Title: Arabidopsis thaliana COBRA-like protein 7 (COBL7)

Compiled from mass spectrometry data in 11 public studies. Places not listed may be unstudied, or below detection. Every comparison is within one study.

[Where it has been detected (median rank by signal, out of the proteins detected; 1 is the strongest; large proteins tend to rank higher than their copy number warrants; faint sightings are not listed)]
  whole plant [rank 3300 of 10000 (1 study)]
  seedling [rank 3000 of 5000 (2 studies, 2700 to 3200)]
  cell suspension culture [rank 3000 of 4800 (1 study)]
  cultured cells [rank 3400 of 5100 (2 studies, 2300 to 4600)]
  root [rank 4500 of 7300 (2 studies, 3600 to 5400)]

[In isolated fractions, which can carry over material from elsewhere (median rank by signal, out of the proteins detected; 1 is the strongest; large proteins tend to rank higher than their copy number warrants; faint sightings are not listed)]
  cultured cells, clathrin-coated vesicles [rank 280 of 3400 (1 study)]
  seed, monosomes [rank 1700 of 6300 (1 study)]

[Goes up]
  Arabidopsis thaliana Col-0 plants | nitrogen starvation vs control with nitrogen | 2.4x (n=4)
  Arabidopsis thaliana plants | nitrogen starvation vs control with nitrogen, in atg8 nine-gene mutant | 1.7x (n=4)

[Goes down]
  seeds of Arabidopsis thaliana accession Cvi-0 | imbibed (48 h) vs after-ripened seeds, monosomal fraction | 2.2x (n=3)
  seeds of Arabidopsis thaliana accession Cvi-0 vs seeds of Arabidopsis thaliana accession Col-0 | Cvi-0 vs Col-0, imbibed seeds, monosomal fraction | 2.6x (n=3)
  seeds of Arabidopsis thaliana accession Cvi-0 vs seeds of Arabidopsis thaliana accession Col-0 | Cvi-0 vs Col-0, imbibed seeds, polysomal fraction | 3.2x (n=3)
  whole seedlings of Arabidopsis thaliana Col-0 grown 3 days in the dark | 72 h white light vs 0 h (etiolated) | 2.1x (n=3)
  whole seedlings of Arabidopsis thaliana Col-0 grown 3 days in the dark | 96 h white light vs 0 h (etiolated) | 2.8x (n=3)